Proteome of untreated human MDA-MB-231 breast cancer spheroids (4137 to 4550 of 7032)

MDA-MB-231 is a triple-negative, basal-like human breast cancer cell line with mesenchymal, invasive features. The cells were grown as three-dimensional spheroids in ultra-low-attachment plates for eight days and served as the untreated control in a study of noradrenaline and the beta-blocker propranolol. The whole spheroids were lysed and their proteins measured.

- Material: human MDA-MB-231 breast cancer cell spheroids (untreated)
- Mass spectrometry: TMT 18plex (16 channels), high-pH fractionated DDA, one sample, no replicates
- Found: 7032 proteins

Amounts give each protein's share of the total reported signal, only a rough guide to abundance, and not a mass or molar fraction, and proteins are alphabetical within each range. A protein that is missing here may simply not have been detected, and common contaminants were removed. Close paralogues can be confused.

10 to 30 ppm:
- AAK1, AP2-associated protein kinase 1
- AASS, Alpha-aminoadipic semialdehyde synthase, mitochondrial
- ABCA3, Phospholipid-transporting ATPase ABCA3
- ABHD6, Monoacylglycerol lipase ABHD6
- ACADS, Short-chain specific acyl-CoA dehydrogenase, mitochondrial
- ACBD6, Acyl-CoA-binding domain-containing protein 6
- ADAM9, Disintegrin and metalloproteinase domain-containing protein 9
- ADCY9, Adenylate cyclase type 9
- AFF4, AF4/FMR2 family member 4
- AGPAT5, 1-acyl-sn-glycerol-3-phosphate acyltransferase epsilon
- AGTRAP, Type-1 angiotensin II receptor-associated protein
- ALG1, Chitobiosyldiphosphodolichol beta-mannosyltransferase
- ALG5, Dolichyl-phosphate beta-glucosyltransferase
- ANK3, Ankyrin-3
- ANKRD13A, Ankyrin repeat domain-containing protein 13A
- ANKZF1, tRNA endonuclease ANKZF1
- AP1S2, AP-1 complex subunit sigma-2
- AP3M2, AP-3 complex subunit mu-2
- APOD, Apolipoprotein D
- ARFGEF3, Brefeldin A-inhibited guanine nucleotide-exchange protein 3
- ARHGEF17, Rho guanine nucleotide exchange factor 17
- ARHGEF18, Rho guanine nucleotide exchange factor 18
- ARHGEF28, Rho guanine nucleotide exchange factor 28
- ARHGEF5, Rho guanine nucleotide exchange factor 5
- ARID1B, AT-rich interactive domain-containing protein 1B
- ARL1, ADP-ribosylation factor-like protein 1
- ARL6IP4, ADP-ribosylation factor-like protein 6-interacting protein 4
- ARMC10, Armadillo repeat-containing protein 10
- ASCC1, Activating signal cointegrator 1 complex subunit 1
- ASDURF, ASNSD1 upstream open reading frame protein
- ATG101, Autophagy-related protein 101
- ATG2A, Autophagy-related protein 2 homolog A
- AURKA, Aurora kinase A
- BABAM2, BRISC and BRCA1-A complex member 2
- BAX, Apoptosis regulator BAX
- BECN1, Beclin-1
- BIRC2, Baculoviral IAP repeat-containing protein 2
- BRK1, Protein BRICK1
- BRPF3, Bromodomain and PHD finger-containing protein 3
- BTN2A1, Butyrophilin subfamily 2 member A1
- BUB1B, Mitotic checkpoint serine/threonine-protein kinase BUB1 beta
- C5orf22, UPF0489 protein C5orf22
- C6orf89, Bombesin receptor-activated protein C6orf89
- CAAP1, Caspase activity and apoptosis inhibitor 1
- CAB39L, Calcium-binding protein 39-like
- CAMSAP1, Calmodulin-regulated spectrin-associated protein 1
- CCDC127, Coiled-coil domain-containing protein 127
- CCDC137, Coiled-coil domain-containing protein 137
- CCM2, Cerebral cavernous malformations 2 protein
- CCN1, CCN family member 1
- CCNT1, Cyclin-T1
- CD2BP2, CD2 antigen cytoplasmic tail-binding protein 2
- CDC42BPG, Serine/threonine-protein kinase MRCK gamma
- CDKAL1, Threonylcarbamoyladenosine tRNA methylthiotransferase
- CDKN1B, Cyclin-dependent kinase inhibitor 1B
- CDKN2C, Cyclin-dependent kinase 4 inhibitor C
- CEMIP2, Cell surface hyaluronidase CEMIP2
- CENPB, Major centromere autoantigen B
- CFB, Complement factor B
- CHM, Rab proteins geranylgeranyltransferase component A 1
- CLGN, Calmegin
- CMC1, COX assembly mitochondrial protein homolog
- COA1, Cytochrome c oxidase assembly factor 1 homolog
- COQ5, 2-methoxy-6-polyprenyl-1,4-benzoquinol methylase, mitochondrial
- COX5A, Cytochrome c oxidase subunit 5A, mitochondrial
- CPQ, Carboxypeptidase Q
- CRELD2, Protein disulfide isomerase CRELD2
- CRYL1, Lambda-crystallin homolog
- CSNK1E, Casein kinase I isoform epsilon
- CSTF2, Cleavage stimulation factor subunit 2
- CTDP1, RNA polymerase II subunit A C-terminal domain phosphatase
- CTDSPL2, CTD small phosphatase-like protein 2
- CTU2, Cytoplasmic tRNA 2-thiolation protein 2
- CWF19L1, CWF19-like protein 1
- CYC1, Cytochrome c1, heme protein, mitochondrial
- DAPK3, Death-associated protein kinase 3
- DAXX, Death domain-associated protein 6
- DAZAP1, DAZ-associated protein 1
- DCTN5, Dynactin subunit 5
- DDA1, DET1- and DDB1-associated protein 1
- DDX39A, ATP-dependent RNA helicase DDX39A
- DDX49, Probable ATP-dependent RNA helicase DDX49
- DECR2, Peroxisomal 2,4-dienoyl-CoA reductase [(3E)-enoyl-CoA-producing]
- DEF6, Differentially expressed in FDCP 6 homolog
- DHODH, Dihydroorotate dehydrogenase (quinone), mitochondrial
- DHRS1, Dehydrogenase/reductase SDR family member 1
- DHX33, ATP-dependent RNA helicase DHX33
- DIAPH2, Protein diaphanous homolog 2
- DIAPH3, Protein diaphanous homolog 3
- DLG3, Disks large homolog 3
- DNAJC16, DnaJ homolog subfamily C member 16
- DPF2, Zinc finger protein ubi-d4
- DPH1, 2-(3-amino-3-carboxypropyl)histidine synthase subunit 1
- DPH5, Diphthine methyl ester synthase
- DPP4, Dipeptidyl peptidase 4
- DUS3L, tRNA-dihydrouridine(47) synthase [NAD(P)(+)]-like
- DYNC2H1, Cytoplasmic dynein 2 heavy chain 1
- EAPP, E2F-associated phosphoprotein
- ECT2, Protein ECT2
- EIF1, Eukaryotic translation initiation factor 1
- EIF1AD, Probable RNA-binding protein EIF1AD
- EIF2D, Eukaryotic translation initiation factor 2D
- EIF4ENIF1, Eukaryotic translation initiation factor 4E transporter
- ELMOD2, ELMO domain-containing protein 2
- ELP4, Elongator complex protein 4
- EMC10, ER membrane protein complex subunit 10
- EMC8, ER membrane protein complex subunit 8
- ENSEMBL:ENSBTAP00000034412, (Bos taurus) similar to C4b-binding protein alpha chain
- EP400, E1A-binding protein p400
- EPCAM, Epithelial cell adhesion molecule
- EPN2, Epsin-2
- ERG28, Ergosterol biosynthetic protein 28 homolog
- ERGIC2, Endoplasmic reticulum-Golgi intermediate compartment protein 2
- EXOC6B, Exocyst complex component 6B
- FAHD2A, Oxaloacetate tautomerase FAHD2A, mitochondrial
- FAM177A1, Protein FAM177A1
- FAM234A, Protein FAM234A
- FAM98A, Protein FAM98A
- FBXO28, F-box only protein 28
- FCHSD1, F-BAR and double SH3 domains protein 1
- FMN1, Formin-1
- FRMD8, FERM domain-containing protein 8
- GALK2, N-acetylgalactosamine kinase
- GALNT4, Polypeptide N-acetylgalactosaminyltransferase 4
- GALNT5, Polypeptide N-acetylgalactosaminyltransferase 5
- GALT, Galactose-1-phosphate uridylyltransferase
- GATAD2A, Transcriptional repressor p66-alpha
- GATB, Glutamyl-tRNA(Gln) amidotransferase subunit B, mitochondrial
- GATD1, Glutamine amidotransferase-like class 1 domain-containing protein 1
- GCA, Grancalcin
- GGA1, ADP-ribosylation factor-binding protein GGA1
- GLCE, D-glucuronyl C5-epimerase
- GNAQ, Guanine nucleotide-binding protein G(q) subunit alpha
- GNPDA2, Glucosamine-6-phosphate deaminase 2
- GOLGA7, Golgin subfamily A member 7
- GPATCH1, G patch domain-containing protein 1
- GPR89B, Golgi pH regulator B
- GPRC5C, G-protein coupled receptor family C group 5 member C
- GPSM1, G-protein-signaling modulator 1
- GPT2, Alanine aminotransferase 2
- GSPT2, Eukaryotic peptide chain release factor GTP-binding subunit ERF3B
- H2AC21, Histone H2A type 2-B
- HAUS6, HAUS augmin-like complex subunit 6
- HAUS8, HAUS augmin-like complex subunit 8
- HEATR5A, HEAT repeat-containing protein 5A
- HEATR5B, HEAT repeat-containing protein 5B
- HECTD4, Probable E3 ubiquitin-protein ligase HECTD4
- HEG1, Protein HEG homolog 1
- HGH1, Protein HGH1 homolog
- HLCS, Biotin--protein ligase
- HMMR, Hyaluronan mediated motility receptor
- HPS3, BLOC-2 complex member HPS3
- HSCB, Iron-sulfur cluster co-chaperone protein HscB
- IGF1R, Insulin-like growth factor 1 receptor
- IGFBP4, Insulin-like growth factor-binding protein 4
- IMPACT, Protein IMPACT
- IMPDH1, Inosine-5'-monophosphate dehydrogenase 1
- INPP5K, Inositol polyphosphate 5-phosphatase K
- INTS7, Integrator complex subunit 7
- IRAK4, Interleukin-1 receptor-associated kinase 4
- ITGB3, Integrin beta-3
- ITPK1, Inositol-tetrakisphosphate 1-kinase
- ITSN1, Intersectin-1
- JAGN1, Protein jagunal homolog 1
- JMY, Junction-mediating and -regulatory protein
- KCNAB2, Voltage-gated potassium channel subunit beta-2
- KCNN4, Intermediate conductance calcium-activated potassium channel protein 4
- KCTD1, BTB/POZ domain-containing protein KCTD1
- KCTD10, BTB/POZ domain-containing adapter for CUL3-mediated RhoA degradation protein 3
- KDELR2, ER lumen protein-retaining receptor 2
- KDELR3, ER lumen protein-retaining receptor 3
- KIF22, Kinesin-like protein KIF22
- KIRREL1, Kin of IRRE-like protein 1
- KLHL22, Kelch-like protein 22
- KLHL4, Kelch-like protein 4
- KNOP1, Lysine-rich nucleolar protein 1
- LAMTOR2, Ragulator complex protein LAMTOR2
- LDAF1, Lipid droplet assembly factor 1
- LGALS8, Galectin-8
- LIX1L, LIX1-like protein
- LMCD1, LIM and cysteine-rich domains protein 1
- LPGAT1, Acyl-CoA:lysophosphatidylglycerol acyltransferase 1
- LRATD2, Protein LRATD2
- LRCH3, DISP complex protein LRCH3
- LRP5, Low-density lipoprotein receptor-related protein 5
- LRR1, Leucine-rich repeat protein 1
- LRRC1, Leucine-rich repeat-containing protein 1
- LRWD1, Leucine-rich repeat and WD repeat-containing protein 1
- LSR, Lipolysis-stimulated lipoprotein receptor
- MACO1, Macoilin
- MAEA, E3 ubiquitin-protein transferase MAEA
- MALT1, Mucosa-associated lymphoid tissue lymphoma translocation protein 1
- MAP2K7, Dual specificity mitogen-activated protein kinase kinase 7
- MAP7, Ensconsin
- MAP7D3, MAP7 domain-containing protein 3
- MAPK8, Mitogen-activated protein kinase 8
- MAPK9, Mitogen-activated protein kinase 9
- MARS2, Methionine--tRNA ligase, mitochondrial
- MAU2, MAU2 chromatid cohesion factor homolog
- MCAM, Cell surface glycoprotein MUC18
- MCM3AP, Germinal-center associated nuclear protein
- ME3, NADP-dependent malic enzyme, mitochondrial
- MECR, Enoyl-[acyl-carrier-protein] reductase, mitochondrial
- MED16, Mediator of RNA polymerase II transcription subunit 16
- MED17, Mediator of RNA polymerase II transcription subunit 17
- MEMO1, Protein MEMO1
- MFN1, Mitofusin-1
- MGST1, Microsomal glutathione S-transferase 1
- MICALL2, MICAL-like protein 2
- MIF4GD, MIF4G domain-containing protein
- MLYCD, Malonyl-CoA decarboxylase, mitochondrial
- MOB4, MOB-like protein phocein
- MOCS2, Molybdopterin synthase catalytic subunit
- MPDZ, Multiple PDZ domain protein
- MPHOSPH6, M-phase phosphoprotein 6
- MRGBP, MRG/MORF4L-binding protein
- MRPL42, Large ribosomal subunit protein mL42
- MRPS24, Small ribosomal subunit protein uS3m
- MT-ND4, NADH-ubiquinone oxidoreductase chain 4
- MTMR12, Myotubularin-related protein 12
- MTMR9, Myotubularin-related protein 9
- MTX3, Metaxin-3
- NAB2, NGFI-A-binding protein 2
- NADK, NAD kinase
- NAXD, ATP-dependent (S)-NAD(P)H-hydrate dehydratase
- NCS1, Neuronal calcium sensor 1
- NDRG2, Protein NDRG2
- NDUFAF1, Complex I intermediate-associated protein 30, mitochondrial
- NFATC4, Nuclear factor of activated T-cells, cytoplasmic 4
- NFIX, Nuclear factor 1 X-type
- NFYC, Nuclear transcription factor Y subunit gamma
- NGDN, Neuroguidin
- NHSL3, NHS-like protein 3
- NOB1, RNA-binding protein NOB1
- NOM1, Nucleolar MIF4G domain-containing protein 1
- NOP9, Nucleolar protein 9
- NSD3, Histone-lysine N-methyltransferase NSD3
- NSL1, Kinetochore-associated protein NSL1 homolog
- NT5DC2, 5'-nucleotidase domain-containing protein 2
- ORC3, Origin recognition complex subunit 3
- OSTF1, Osteoclast-stimulating factor 1
- OTUD4, OTU domain-containing protein 4
- OTUD6B, Deubiquitinase OTUD6B
- PAAF1, Proteasomal ATPase-associated factor 1
- PAK4, Serine/threonine-protein kinase PAK 4
- PARP9, Protein mono-ADP-ribosyltransferase PARP9
- PATJ, InaD-like protein
- PAXX, Protein PAXX
- PCBD2, Pterin-4-alpha-carbinolamine dehydratase 2
- PCCB, Propionyl-CoA carboxylase beta chain, mitochondrial
- PDE4DIP, Myomegalin
- PDF, Peptide deformylase, mitochondrial
- PDK1, [Pyruvate dehydrogenase (acetyl-transferring)] kinase isozyme 1, mitochondrial
- PFKFB3, 6-phosphofructo-2-kinase/fructose-2,6-bisphosphatase 3
- PFKFB4, 6-phosphofructo-2-kinase/fructose-2,6-bisphosphatase 4
- PHF1, PHD finger protein 1
- PHKG2, Phosphorylase b kinase gamma catalytic chain, liver/testis isoform
- PIK3C3, Phosphatidylinositol 3-kinase catalytic subunit type 3
- PIP4K2A, Phosphatidylinositol 5-phosphate 4-kinase type-2 alpha
- PIP5K1C, Phosphatidylinositol 4-phosphate 5-kinase type-1 gamma
- PITHD1, PITH domain-containing protein 1
- PLAT, Tissue-type plasminogen activator
- PLAU, Urokinase-type plasminogen activator
- PLD6, Mitochondrial cardiolipin hydrolase
- PNISR, Arginine/serine-rich protein PNISR
- PNKP, Bifunctional polynucleotide phosphatase/kinase
- PNPLA8, Calcium-independent phospholipase A2-gamma
- POLA2, DNA polymerase alpha subunit B
- POLR1G, DNA-directed RNA polymerase I subunit RPA34
- POLR3C, DNA-directed RNA polymerase III subunit RPC3
- POLR3D, DNA-directed RNA polymerase III subunit RPC4
- POLRMT, DNA-directed RNA polymerase, mitochondrial
- PON2, Serum paraoxonase/arylesterase 2
- POP4, Ribonuclease P protein subunit p29
- PPIL2, RING-type E3 ubiquitin-protein ligase PPIL2
- PPP1R12C, Protein phosphatase 1 regulatory subunit 12C
- PPP1R14B, Protein phosphatase 1 regulatory subunit 14B
- PRKAB2, 5'-AMP-activated protein kinase subunit beta-2
- PRKACB, cAMP-dependent protein kinase catalytic subunit beta
- PRKRIP1, PRKR-interacting protein 1
- PRMT7, Protein arginine N-methyltransferase 7
- PSMG1, Proteasome assembly chaperone 1
- PTPN6, Tyrosine-protein phosphatase non-receptor type 6
- PXMP2, Peroxisomal membrane protein 2
- PXMP4, Peroxisomal membrane protein 4
- PYCARD, Apoptosis-associated speck-like protein containing a CARD
- RAB27B, Ras-related protein Rab-27B
- RAB2B, Ras-related protein Rab-2B
- RAB31, Ras-related protein Rab-31
- RABGGTB, Geranylgeranyl transferase type-2 subunit beta
- RAI1, Retinoic acid-induced protein 1
- RANBP6, Ran-binding protein 6
- RECQL5, ATP-dependent DNA helicase Q5
- RELCH, RAB11-binding protein RELCH
- RGS19, Regulator of G-protein signaling 19
- RHOT2, Mitochondrial Rho GTPase 2
- RIN1, Ras and Rab interactor 1
- RIOX2, Ribosomal oxygenase 2
- RNASEH2B, Ribonuclease H2 subunit B
- RNF123, E3 ubiquitin-protein ligase RNF123
- RNF167, E3 ubiquitin-protein ligase RNF167
- RPS6KA5, Ribosomal protein S6 kinase alpha-5
- RRP36, Ribosomal RNA processing protein 36 homolog
- SAAL1, Protein SAAL1
- SAT2, Thialysine N-epsilon-acetyltransferase
- SBF1, Myotubularin-related protein 5
- SCAMP2, Secretory carrier-associated membrane protein 2
- SCD5, Stearoyl-CoA desaturase 5
- SCIN, Scinderin
- SDC4, Syndecan-4
- SDHAF4, Succinate dehydrogenase assembly factor 4, mitochondrial
- SDR16C5, Epidermal retinol dehydrogenase 2
- SDSL, Serine dehydratase-like
- SETX, Probable helicase senataxin
- SF3B4, Splicing factor 3B subunit 4
- SGPP1, Sphingosine-1-phosphate phosphatase 1
- SIRT2, NAD-dependent protein deacetylase sirtuin-2
- SKIC8, Superkiller complex protein 8
- SLBP, Histone RNA hairpin-binding protein
- SLC2A3, Solute carrier family 2, facilitated glucose transporter member 3
- SLC35A4, SLC35A4 upstream open reading frame protein
- SLC39A10, Zinc transporter ZIP10
- SLC7A5, Large neutral amino acids transporter small subunit 1
- SMARCA2, SWI/SNF-related matrix-associated actin-dependent regulator of chromatin subfamily A member 2
- SMARCAL1, SWI/SNF-related matrix-associated actin-dependent regulator of chromatin subfamily A-like protein 1
- SMC5, Structural maintenance of chromosomes protein 5
- SMN1, Survival motor neuron protein
- SNIP1, Smad nuclear-interacting protein 1
- SNU13, NHP2-like protein 1
- SORBS3, Vinexin
- SPATS2, Spermatogenesis-associated serine-rich protein 2
- SPC24, Kinetochore protein Spc24
- SPC25, Kinetochore protein Spc25
- SPDL1, Protein Spindly
- SPOUT1, 28S rRNA (uridine-N(3))-methyltransferase
- SPRED1, Sprouty-related, EVH1 domain-containing protein 1
- SQLE, Squalene monooxygenase
- SRCAP, Helicase SRCAP
- SRXN1, Sulfiredoxin-1
- STBD1, Starch-binding domain-containing protein 1
- SUGP1, SURP and G-patch domain-containing protein 1
- SYTL4, Synaptotagmin-like protein 4
- TANC2, Protein TANC2
- TBC1D10A, TBC1 domain family member 10A
- TBC1D2B, TBC1 domain family member 2B
- TBCEL, Tubulin-specific chaperone cofactor E-like protein
- TC2N, Tandem C2 domains nuclear protein
- TCEAL1, Transcription elongation factor A protein-like 1
- TEAD1, Transcriptional enhancer factor TEF-1
- TERF2, Telomeric repeat-binding factor 2
- TFAP2A, Transcription factor AP-2-alpha
- TGFBR1, TGF-beta receptor type-1
- TIMM10, Mitochondrial import inner membrane translocase subunit Tim10
- TIMM13, Mitochondrial import inner membrane translocase subunit Tim13
- TIMM17A, Mitochondrial import inner membrane translocase subunit Tim17-A
- TMCC3, Transmembrane and coiled-coil domain protein 3
- TMEM115, Transmembrane protein 115
- TMSB4X, Thymosin beta-4
- TNFAIP8, Tumor necrosis factor alpha-induced protein 8
- TNIP1, TNFAIP3-interacting protein 1
- TNRC6B, Trinucleotide repeat-containing gene 6B protein
- TONSL, Tonsoku-like protein
- TOP3B, DNA topoisomerase 3-beta-1
- TRAPPC2L, Trafficking protein particle complex subunit 2-like protein
- TRAPPC9, Trafficking protein particle complex subunit 9
- TRIM32, E3 ubiquitin-protein ligase TRIM32
- TRIP4, Activating signal cointegrator 1
- TRIP6, Thyroid receptor-interacting protein 6
- TRMT2A, tRNA (uracil-5-)-methyltransferase homolog A
- TRUB1, Pseudouridylate synthase TRUB1
- TSEN34, tRNA-splicing endonuclease subunit Sen34
- TSPAN15, Tetraspanin-15
- TTC9, Tetratricopeptide repeat protein 9A
- TUT7, Terminal uridylyltransferase 7
- TXNDC12, Thioredoxin domain-containing protein 12
- TXNL4A, Thioredoxin-like protein 4A
- TYSND1, Peroxisomal leader peptide-processing protease
- TYW1, S-adenosyl-L-methionine-dependent tRNA 4-demethylwyosine synthase TYW1
- UBE2A, Ubiquitin-conjugating enzyme E2 A
- UBE2D2, Ubiquitin-conjugating enzyme E2 D2
- UBE2T, Ubiquitin-conjugating enzyme E2 T
- UBQLN1, Ubiquilin-1
- UBTD1, Ubiquitin domain-containing protein 1
- UCK2, Uridine-cytidine kinase 2
- UFSP2, Ufm1-specific protease 2
- UGGT2, UDP-glucose:glycoprotein glucosyltransferase 2
- UIMC1, BRCA1-A complex subunit RAP80
- UNC13B, Protein unc-13 homolog B
- UPP1, Uridine phosphorylase 1
- UROD, Uroporphyrinogen decarboxylase
- USP27X, Ubiquitin carboxyl-terminal hydrolase 27
- UTP18, U3 small nucleolar RNA-associated protein 18 homolog
- VEZT, Vezatin
- VPS13D, Intermembrane lipid transfer protein VPS13D
- VPS37B, Vacuolar protein sorting-associated protein 37B
- WDFY3, WD repeat and FYVE domain-containing protein 3
- WIPF1, WAS/WASL-interacting protein family member 1
- XYLB, Xylulose kinase
- YJU2, Splicing factor YJU2
- YTHDF1, YTH domain-containing family protein 1
- ZBTB42, Zinc finger and BTB domain-containing protein 42
- ZBTB8OS, Protein archease
- ZDHHC17, Palmitoyltransferase ZDHHC17
- ZFP36L1, mRNA decay activator protein ZFP36L1
- ZFYVE21, Zinc finger FYVE domain-containing protein 21
- ZMYM3, Zinc finger MYM-type protein 3
- ZMYND11, Zinc finger MYND domain-containing protein 11
- ZNF24, Zinc finger protein 24
- ZNF281, Zinc finger protein 281
- ZNF598, E3 ubiquitin-protein ligase ZNF598
- ZNF629, Zinc finger protein 629
- ZNF687, Zinc finger protein 687
- ZNRD2, Protein ZNRD2
- ZWINT, Outer kinetochore KNL1 complex subunit ZWINT